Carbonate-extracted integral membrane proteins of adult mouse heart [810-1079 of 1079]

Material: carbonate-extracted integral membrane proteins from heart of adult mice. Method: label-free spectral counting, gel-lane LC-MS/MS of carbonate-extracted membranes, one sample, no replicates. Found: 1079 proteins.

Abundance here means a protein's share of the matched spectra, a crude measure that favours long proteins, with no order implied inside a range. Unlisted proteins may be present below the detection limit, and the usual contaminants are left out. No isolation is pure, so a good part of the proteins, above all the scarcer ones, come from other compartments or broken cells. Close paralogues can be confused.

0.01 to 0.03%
gene	accession	name	known location
2310061I04Rik	Q3UM69	Uncharacterized protein	
Abhd12	Q99LR1	Lysophosphatidylserine lipase ABHD12	endoplasmic reticulum and mitochondrion
Acaa1a	Q921H8	3-ketoacyl-CoA thiolase A, peroxisomal	peroxisome
Acaa1b	Q8VCH0	3-ketoacyl-CoA thiolase B, peroxisomal	peroxisome
Acadsb	Q9DBL1	Short/branched chain specific acyl-CoA dehydrogenase, mitochondrial	mitochondrion
Acox1	Q9R0H0	Peroxisomal acyl-coenzyme A oxidase 1	peroxisome
Actr3	Q99JY9	Actin-related protein 3	cytoplasm and cytoskeleton
Add1	Q9QYC0	Alpha-adducin	cytoplasm and cytoskeleton
Agpat2	Q8K3K7	1-acyl-sn-glycerol-3-phosphate acyltransferase beta	endoplasmic reticulum
Ahnak	E9Q616	AHNAK nucleoprotein	
Aldh4a1	Q8CHT0	Delta-1-pyrroline-5-carboxylate dehydrogenase, mitochondrial	mitochondrion
Alpl	P09242	Alkaline phosphatase, tissue-nonspecific isozyme	cell membrane and extracellular vesicle membrane
Ank2	Q8C8R3	Ankyrin-2	cytoplasm and cytoskeleton
Ankh	Q9JHZ2	Mineralization regulator ANKH	cell membrane
Antkmt	Q501J2	Adenine nucleotide translocase lysine N-methyltransferase	mitochondrion
Antxr2	Q6DFX2	Anthrax toxin receptor 2	membrane
Anxa5	P48036	Annexin A5	
Ap2m1	P84091	AP-2 complex subunit mu	cell membrane and membrane
Apoa4	P06728	Apolipoprotein A-IV	secreted
Apoc3	P33622	Apolipoprotein C-III	secreted
Arl1	P61211	ADP-ribosylation factor-like protein 1	Golgi and membrane
Art1	Q60935	GPI-linked NAD(P)(+)--arginine ADP-ribosyltransferase 1	sarcoplasmic reticulum membrane
Art4	Q9CRA0	Ecto-ADP-ribosyltransferase 4	membrane and cell membrane
Atp5f1e	P56382	ATP synthase F(1) complex subunit epsilon, mitochondrial	mitochondrion
Atp6v1a	P50516	V-type proton ATPase catalytic subunit A	cytoplasm and cytosol
B2m	P01887	Beta-2-microglobulin	secreted
Bag3	Q9JLV1	BAG family molecular chaperone regulator 3	nucleus and cytoplasm
Bcat2	O35855	Branched-chain-amino-acid aminotransferase, mitochondrial	mitochondrion
Bnip1	Q6QD59	Vesicle transport protein SEC20	endoplasmic reticulum and mitochondrion
Bnip3	O55003	BCL2/adenovirus E1B 19 kDa protein-interacting protein 3	mitochondrion
Bst2	Q8R2Q8	Bone marrow stromal antigen 2	Golgi and cell membrane
Btnl9	Q8BJE2	Butyrophilin-like protein 9	membrane
Ca14	Q9WVT6	Carbonic anhydrase 14	membrane
Ca2	P00920	Carbonic anhydrase 2	cytoplasm and cell membrane
Calm1	P0DP26	Calmodulin-1	cytoplasm and cytoskeleton
Camk2d	Q6PHZ2	Calcium/calmodulin-dependent protein kinase type II subunit delta	cell membrane and sarcolemma
Camp	P51437	Cathelicidin antimicrobial peptide	secreted and vesicle
Cat	P24270	Catalase	peroxisome
Cbr4	Q91VT4	3-oxoacyl-[acyl-carrier-protein] reductase	mitochondrion
Cct4	P80315	T-complex protein 1 subunit delta	cytoplasm and melanosome
Cd151	O35566	CD151 antigen	cell membrane
Cd200	O54901	OX-2 membrane glycoprotein	cell membrane
Cd82	P40237	CD82 antigen	cell membrane and cytoplasmic vesicle
Cd9	P40240	CD9 antigen	cell membrane and membrane
Cdh5	P55284	Cadherin-5	cell junction and adherens junction
Cdipt	Q8VDP6	CDP-diacylglycerol--inositol 3-phosphatidyltransferase	endoplasmic reticulum and cell membrane
Cend1	Q9JKC6	Cell cycle exit and neuronal differentiation protein 1	membrane
Cfh	P06909	Complement factor H	secreted
Chchd4	Q8VEA4	Mitochondrial intermembrane space import and assembly protein 40	mitochondrion
Col1a2	Q01149	Collagen alpha-2(I) chain	secreted and extracellular space
Colec12	Q8K4Q8	Collectin-12	membrane
Comtd1	Q8BIG7	Catechol O-methyltransferase domain-containing protein 1	membrane
Cox10	Q8CFY5	Protoheme IX farnesyltransferase, mitochondrial	mitochondrion
Cox11	Q6P8I6	Cytochrome c oxidase assembly protein COX11, mitochondrial	mitochondrion
Cox16	Q9CR63	Cytochrome c oxidase assembly protein COX16 homolog, mitochondrial	mitochondrion
Cox17	P56394	Cytochrome c oxidase copper chaperone	mitochondrion and cytoplasm
Cpox	P36552	Oxygen-dependent coproporphyrinogen-III oxidase, mitochondrial	mitochondrion
Cr1l	Q64735	Complement component receptor 1-like protein	membrane
Creld1	Q91XD7	Protein disulfide isomerase Creld1	membrane
Cxadr	P97792	Coxsackievirus and adenovirus receptor homolog	cell membrane and basolateral cell membrane
Cyp2b10	P12791	Cytochrome P450 2B10	endoplasmic reticulum and microsome membrane
Cyp2s1	Q9DBX6	Cytochrome P450 2S1	endoplasmic reticulum and microsome membrane
Dad1	P61804	Dolichyl-diphosphooligosaccharide--protein glycosyltransferase subunit DAD1	endoplasmic reticulum
Dag1	Q62165	Dystroglycan 1	secreted and extracellular space
Ddrgk1	Q80WW9	DDRGK domain-containing protein 1	endoplasmic reticulum
Diablo	Q9JIQ3	Diablo IAP-binding mitochondrial protein	mitochondrion and cytoplasm
Dmac1	Q9CQ00	Distal membrane-arm assembly complex protein 1	mitochondrion
Dnaja3	Q99M87	DnaJ homolog subfamily A member 3, mitochondrial	mitochondrion and cytoplasm
Dnajc5	P60904	DnaJ homolog subfamily C member 5	cytoplasm and cytosol
Dpysl2	O08553	Dihydropyrimidinase-related protein 2	cytoplasm and cytosol
Dsg2	O55111	Desmoglein-2	cell membrane and cell junction
Ecsit	Q9QZH6	Evolutionarily conserved signaling intermediate in Toll pathway, mitochondrial	cytoplasm and nucleus
Eef1g	Q9D8N0	Elongation factor 1-gamma	
Eif4a1	P60843	Eukaryotic initiation factor 4A-I	cytoplasm and perinuclear region
Emc2	Q9CRD2	ER membrane protein complex subunit 2	endoplasmic reticulum
Emc7	Q9EP72	Endoplasmic reticulum membrane protein complex subunit 7	endoplasmic reticulum
Emp2	O88662	Epithelial membrane protein 2	Golgi and cell membrane
Endod1	Q8C522	Endonuclease domain-containing 1 protein	secreted
Endog	O08600	Endonuclease G, mitochondrial	mitochondrion
Enpp4	Q8BTJ4	Bis(5'-adenosyl)-triphosphatase enpp4	cell membrane
Epb41l2	O70318	Band 4.1-like protein 2	cytoplasm and cytoskeleton
Ermap	Q9JLN5	Erythroid membrane-associated protein	cell membrane and cytoplasm
Ermp1	Q3UVK0	Endoplasmic reticulum metallopeptidase 1	endoplasmic reticulum
Esam	Q925F2	Endothelial cell-selective adhesion molecule	cell junction and adherens junction
F11r	O88792	Junctional adhesion molecule A	cell junction and tight junction
Fam234a	Q8C0Z1	Protein FAM234A	membrane
Fbn1	Q61554	Fibrillin-1	secreted and extracellular space
Fitm1	Q91V79	Fat storage-inducing transmembrane protein 1	endoplasmic reticulum
Fmo3	P97501	Flavin-containing monooxygenase 3	microsome membrane and endoplasmic reticulum
Fyn	P39688	Tyrosine-protein kinase Fyn	cytoplasm and nucleus
Gdpd1	Q9CRY7	Lysophospholipase D GDPD1	cytoplasm and membrane
Glul	P15105	Glutamine synthetase	cytoplasm and cytosol
Gna13	P27601	Guanine nucleotide-binding protein subunit alpha-13	membrane and melanosome
Gnai3	Q9DC51	Guanine nucleotide-binding protein G(i) subunit alpha-3	cytoplasm and cell membrane
Gnaq	P21279	Guanine nucleotide-binding protein G(q) subunit alpha	cell membrane and Golgi
Gng5	Q80SZ7	Guanine nucleotide-binding protein G(I)/G(S)/G(O) subunit gamma-5	cell membrane
Golga5	Q9QYE6	Golgin subfamily A member 5	Golgi
Gp1bb	P56400	Platelet glycoprotein Ib beta chain	membrane
Gp5	O08742	Platelet glycoprotein V	membrane
Gpat3	Q8C0N2	Glycerol-3-phosphate acyltransferase 3	endoplasmic reticulum
Gstm2	P15626	Glutathione S-transferase Mu 2	cytoplasm
H3c2	P84228	Histone H3.2	nucleus and chromosome
Hacd1	Q9QY80	Very-long-chain (3R)-3-hydroxyacyl-CoA dehydratase 1	endoplasmic reticulum
Hbb-b1	P02088	Hemoglobin subunit beta-1	
Hbbt1	A8DUK2	Beta-globin	
Hibch	Q8QZS1	3-hydroxyisobutyryl-CoA hydrolase, mitochondrial	mitochondrion
Hist2h2aa1	Q6GSS7	Histone H2A type 2-A	nucleus and chromosome
Hmgcl	P38060	Hydroxymethylglutaryl-CoA lyase, mitochondrial	mitochondrion and peroxisome
Hpx	Q91X72	Hemopexin	secreted
Hsd11b1	P50172	11-beta-hydroxysteroid dehydrogenase 1	endoplasmic reticulum
Hsd17b8	P50171	(3R)-3-hydroxyacyl-CoA dehydrogenase	mitochondrion
Hsdl1	Q8BTX9	Inactive hydroxysteroid dehydrogenase-like protein 1	mitochondrion
Hspb1	P14602	Heat shock protein beta-1	cytoplasm and nucleus
Htra2	Q9JIY5	Serine protease HTRA2, mitochondrial	mitochondrion
Hyou1	Q9JKR6	Hypoxia up-regulated protein 1	endoplasmic reticulum
Iars2	Q8BIJ6	Isoleucine--tRNA ligase, mitochondrial	mitochondrion
Ifitm3	Q9CQW9	Interferon-induced transmembrane protein 3	cell membrane and late endosome membrane
Itga1	Q3V3R4	Integrin alpha-1	membrane
Itgav	P43406	Integrin alpha-V	cell membrane and cell junction
Itm2b	O89051	Integral membrane protein 2B	Golgi and cell membrane
Krt19	P19001	Keratin, type I cytoskeletal 19	
Krt8	P11679	Keratin, type II cytoskeletal 8	cytoplasm and nucleus
L2hgdh	Q91YP0	L-2-hydroxyglutarate dehydrogenase, mitochondrial	mitochondrion
Lamtor3	O88653	Ragulator complex protein LAMTOR3	late endosome membrane
Lpcat3	Q91V01	Lysophospholipid acyltransferase 5	endoplasmic reticulum
Lpgat1	Q91YX5	Acyl-CoA:lysophosphatidylglycerol acyltransferase 1	endoplasmic reticulum
Lrrc10	Q8K3W2	Leucine-rich repeat-containing protein 10	nucleus
Lrrn4	P59383	Leucine-rich repeat neuronal protein 4	membrane
Lsmem2	A0A571BE98	Leucine-rich single-pass membrane protein 2	
M6pr	P24668	Cation-dependent mannose-6-phosphate receptor	lysosome
Map4	P27546	Microtubule-associated protein 4	cytoplasm and cytoskeleton
Marchf5	Q3KNM2	E3 ubiquitin-protein ligase MARCHF5	mitochondrion and endoplasmic reticulum
Mboat7	Q8CHK3	Membrane-bound acylglycerophosphatidylinositol O-acyltransferase MBOAT7	endoplasmic reticulum
Mcam	Q8R2Y2	Cell surface glycoprotein MUC18	membrane
Mccc2	Q3ULD5	Methylcrotonoyl-CoA carboxylase beta chain, mitochondrial	mitochondrion
Me3	Q8BMF3	NADP-dependent malic enzyme, mitochondrial	mitochondrion
Mia2	Q91ZV0	Melanoma inhibitory activity protein 2	endoplasmic reticulum
mKIAA0024	Q6A0E5	Phosphatidylserine synthase	
Mogs	Q80UM7	Mannosyl-oligosaccharide glucosidase	endoplasmic reticulum
Mrpl15	Q9CPR5	Large ribosomal subunit protein uL15m	mitochondrion
Mt-Cyb	P00158	Cytochrome b	mitochondrion
Mtfr1l	Q9CWE0	Mitochondrial fission regulator 1-like	mitochondrion
Myl1	P05977	Myosin light chain 1/3, skeletal muscle isoform	
Myoz2	Q9JJW5	Myozenin-2	cytoplasm and myofibril
Ncln	Q8VCM8	BOS complex subunit NCLN	endoplasmic reticulum
Ncstn	P57716	Nicastrin	membrane and cytoplasmic vesicle membrane
Ndufaf1	Q9CWX2	Complex I intermediate-associated protein 30, mitochondrial	mitochondrion
Nfs1	Q9Z1J3	Cysteine desulfurase	mitochondrion
Nherf2	Q9JHL1	Na(+)/H(+) exchange regulatory cofactor NHE-RF2	endomembrane system and nucleus
Nppa	P05125	Natriuretic peptides A	secreted and perikaryon
Nrp1	P97333	Neuropilin-1	mitochondrion and cell membrane
Nsf	P46460	Vesicle-fusing ATPase	cytoplasm
Obscn	A2AAJ9	Obscurin	cytoplasm and myofibril
Pakap	O54931	PALM2-AKAP2 fusion protein	apical cell membrane
Palm	Q9Z0P4	Paralemmin-1	cell membrane and cell projection
Paqr9	Q6TCG2	Membrane progesterone receptor epsilon	cell membrane
Pbxip1	Q3TVI8	Pre-B-cell leukemia transcription factor-interacting protein 1	cytoplasm and cytoskeleton
Pcca	Q91ZA3	Propionyl-CoA carboxylase alpha chain, mitochondrial	mitochondrion
Pccb	Q99MN9	Propionyl-CoA carboxylase beta chain, mitochondrial	mitochondrion
Pdk2	Q9JK42	[Pyruvate dehydrogenase (acetyl-transferring)] kinase isozyme 2, mitochondrial	mitochondrion
Pdlim5	Q8CI51	PDZ and LIM domain protein 5	postsynaptic density and presynapse
Pex14	Q9R0A0	Peroxisomal membrane protein PEX14	peroxisome
Pex3	Q9QXY9	Peroxisomal biogenesis factor 3	peroxisome
Pgam5	Q8BX10	Serine/threonine-protein phosphatase PGAM5, mitochondrial	mitochondrion
Pgrmc1	O55022	Membrane-associated progesterone receptor component 1	microsome membrane and endoplasmic reticulum
Pgrmc2	Q80UU9	Membrane-associated progesterone receptor component 2	membrane and nucleus
Piezo1	E2JF22	Piezo-type mechanosensitive ion channel component 1	endoplasmic reticulum and cell membrane
Pigs	Q6PD26	GPI-anchor transamidase component PIGS	endoplasmic reticulum
Pigt	Q8BXQ2	GPI-anchor transamidase component PIGT	endoplasmic reticulum
Pip4p2	Q9CZX7	Type 2 phosphatidylinositol 4,5-bisphosphate 4-phosphatase	late endosome membrane and lysosome
Pisd	Q8BSF4	Phosphatidylserine decarboxylase proenzyme, mitochondrial	mitochondrion and cytoplasm
Plg	P20918	Plasminogen	secreted
Plpp1	Q61469	Phospholipid phosphatase 1	cell membrane and apical cell membrane
Plvap	Q91VC4	Plasmalemma vesicle-associated protein	cell membrane and membrane
Pnpla8	Q8K1N1	Calcium-independent phospholipase A2-gamma	endoplasmic reticulum and mitochondrion
Pon1	P52430	Serum paraoxonase/arylesterase 1	secreted and extracellular space
Pon2	Q62086	Serum paraoxonase/arylesterase 2	membrane
Ppia	P17742	Peptidyl-prolyl cis-trans isomerase A	cytoplasm and secreted
Ppp2r1a	Q76MZ3	Serine/threonine-protein phosphatase 2A 65 kDa regulatory subunit A alpha isoform	cytoplasm and nucleus
Prdx3	P20108	Thioredoxin-dependent peroxide reductase, mitochondrial	mitochondrion and cytoplasm
Prdx6	O08709	Peroxiredoxin-6	cytoplasm and lysosome
Psap	Q61207	Prosaposin	secreted and lysosome
Ptgs1	P22437	Prostaglandin G/H synthase 1	microsome membrane and endoplasmic reticulum
Ptpmt1	Q66GT5	Phosphatidylglycerophosphatase and protein-tyrosine phosphatase 1	mitochondrion
Ptprc	P06800	Receptor-type tyrosine-protein phosphatase C	cell membrane and membrane raft
Rab22a	P35285	Ras-related protein Rab-22A	endosome membrane and cell membrane
Rab27b	Q99P58	Ras-related protein Rab-27B	membrane and late endosome
Rab8b	P61028	Ras-related protein Rab-8B	cell membrane and cytoplasmic vesicle
Rap1a	P62835	Ras-related protein Rap-1A	cell membrane and cell junction
Rdx	P26043	Radixin	cell membrane and cytoplasm
Rftn1	Q6A0D4	Raftlin	cell membrane and cytoplasm
Rmdn3	Q3UJU9	Regulator of microtubule dynamics protein 3	mitochondrion and cytoplasm
Rmnd1	Q8CI78	Required for meiotic nuclear division protein 1 homolog	mitochondrion
Romo1	P60603	Reactive oxygen species modulator 1	mitochondrion
Rp2	Q9EPK2	Protein XRP2	cell membrane and cell projection
Rpl14	Q9CR57	Large ribosomal subunit protein eL14	cytoplasm
Rpl23	P62830	Large ribosomal subunit protein uL14	cytoplasm
Rpl23a	P62751	Large ribosomal subunit protein uL23	cytoplasm and nucleus
Rpl24	Q8BP67	Large ribosomal subunit protein eL24	cytoplasm
Rpl26	P61255	Large ribosomal subunit protein uL24	cytoplasm
Rpl27	P61358	Large ribosomal subunit protein eL27	cytoplasm and cytosol
Rpl27a	P14115	Large ribosomal subunit protein uL15	cytoplasm
Rpl29	P47915	Large ribosomal subunit protein eL29	cytoplasm
Rpl34	Q9D1R9	Large ribosomal subunit protein eL34	cytoplasm and cytosol
Rpl35	Q6ZWV7	Large ribosomal subunit protein uL29	cytoplasm
Rpl36a	P83882	Large ribosomal subunit protein eL42	cytoplasm
Rpl9	P51410	Large ribosomal subunit protein uL6	cytoplasm
Rps11	P62281	Small ribosomal subunit protein uS17	cytoplasm and nucleus
Rps15	P62843	Small ribosomal subunit protein uS19	cytoplasm
Rps19	Q9CZX8	Small ribosomal subunit protein eS19	cytoplasm and nucleus
Rps3	P62908	Small ribosomal subunit protein uS3	cytoplasm and nucleus
Rps4x	P62702	Small ribosomal subunit protein eS4	cytoplasm and nucleus
Rps8	P62242	Small ribosomal subunit protein eS8	cytoplasm and membrane
Rps9	Q6ZWN5	Small ribosomal subunit protein uS4	cytoplasm and nucleus
Scamp2	Q9ERN0	Secretory carrier-associated membrane protein 2	Golgi and recycling endosome membrane
Scp2	P32020	Sterol carrier protein 2	cytoplasm and peroxisome
Sec11a	Q9R0P6	Signal peptidase complex catalytic subunit SEC11A	endoplasmic reticulum
Sec61b	Q9CQS8	Protein transport protein Sec61 subunit beta	endoplasmic reticulum
Selenbp1	P17563	Methanethiol oxidase	nucleus and cytoplasm
Septin7	O55131	Septin-7	cytoplasm and chromosome
Serinc3	Q9QZI9	Serine incorporator 3	cell membrane and Golgi
Serpina1a	P07758	Alpha-1-antitrypsin 1-1	secreted
Serpina1e	Q00898	Alpha-1-antitrypsin 1-5	secreted
Slc25a15	Q9WVD5	Mitochondrial ornithine transporter 1	mitochondrion
Slc25a29	Q8BL03	Mitochondrial basic amino acids transporter	mitochondrion
Slc25a34	A2ADF7	Solute carrier family 25 member 34	mitochondrion
Slc25a40	Q8BGP6	Mitochondrial glutathione transporter SLC25A40	mitochondrion
Slc27a4	Q91VE0	Long-chain fatty acid transport protein 4	endoplasmic reticulum
Slc39a7	Q31125	Zinc transporter SLC39A7	endoplasmic reticulum and Golgi
Slc43a3	A2AVZ9	Equilibrative nucleobase transporter 1	basolateral cell membrane
Slc44a2	Q8BY89	Choline transporter-like protein 2	cell membrane and mitochondrion
Smim8	Q9CQQ0	Small integral membrane protein 8	membrane
Srpra	Q9DBG7	Signal recognition particle receptor subunit alpha	endoplasmic reticulum
Srprb	P47758	Signal recognition particle receptor subunit beta	endoplasmic reticulum
Ssr4	Q62186	Translocon-associated protein subunit delta	endoplasmic reticulum
Steap4	Q923B6	Metalloreductase STEAP4	cell membrane and Golgi
Stx17	Q9D0I4	Syntaxin-17	endoplasmic reticulum and smooth endoplasmic reticulum membrane
Suclg2	Q9Z2I8	Succinate--CoA ligase [GDP-forming] subunit beta, mitochondrial	mitochondrion
Sypl1	O09117	Synaptophysin-like protein 1	cytoplasmic vesicle membrane and melanosome
Tapbp	Q9R233	Tapasin	endoplasmic reticulum
Them6	Q80ZW2	Protein THEM6	secreted
Thy1	P01831	Thy-1 membrane glycoprotein	cell membrane
Timm10b	Q9WV96	Mitochondrial import inner membrane translocase subunit Tim10 B	mitochondrion
Timm13	P62075	Mitochondrial import inner membrane translocase subunit Tim13	mitochondrion
Timm17a	Q9Z0V8	Mitochondrial import inner membrane translocase subunit Tim17-A	mitochondrion
Timm17b	Q9Z0V7	Mitochondrial import inner membrane translocase subunit Tim17-B	mitochondrion
Timm22	Q9CQ85	Mitochondrial import inner membrane translocase subunit Tim22	mitochondrion
Timm8b	P62077	Mitochondrial import inner membrane translocase subunit Tim8 B	mitochondrion
Tm9sf4	Q8BH24	Transmembrane 9 superfamily member 4	membrane and Golgi
Tmed1	Q3V009	Transmembrane emp24 domain-containing protein 1	cell membrane and endoplasmic reticulum
Tmem11	Q8BK08	Transmembrane protein 11, mitochondrial	mitochondrion
Tmem160	Q9D938	Transmembrane protein 160	mitochondrion
Tmem205	Q91XE8	Transmembrane protein 205	membrane
Tmem223	Q9CQE2	Transmembrane protein 223	mitochondrion
Tmem256	Q5F285	Transmembrane protein 256	membrane
Tmem33	Q9CR67	Transmembrane protein 33	endoplasmic reticulum and melanosome
Tmem63b	Q3TWI9	Mechanosensitive cation channel TMEM63B	cell membrane and endoplasmic reticulum
Tmt1a	Q1XG79	UbiE1	
Tmx4	Q8C0L0	Thioredoxin-related transmembrane protein 4	nucleus and endoplasmic reticulum
Tns1	E9Q0S6	Tensin-1	cell surface and cell junction
Tomm5	B1AXP6	Mitochondrial import receptor subunit TOM5 homolog	mitochondrion
Tpm1	P58771	Tropomyosin alpha-1 chain	cytoplasm and cytoskeleton
Tpp1	O89023	Tripeptidyl-peptidase 1	lysosome and melanosome
Trdn	E9Q9K5	Triadin	sarcoplasmic reticulum membrane
Tubb5	P99024	Tubulin beta-5 chain	cytoplasm and cytoskeleton
Ugp2	Q91ZJ5	UTP--glucose-1-phosphate uridylyltransferase	cytoplasm
Uqcc3	Q8K2T4	Ubiquinol-cytochrome-c reductase complex assembly factor 3	mitochondrion
Uqcc5	Q8C1Q6	Ubiquinol-cytochrome c reductase complex assembly factor 5	mitochondrion
Vamp8	O70404	Vesicle-associated membrane protein 8	lysosome and late endosome membrane
Ywhag	P61982	14-3-3 protein gamma	cytoplasm and cytosol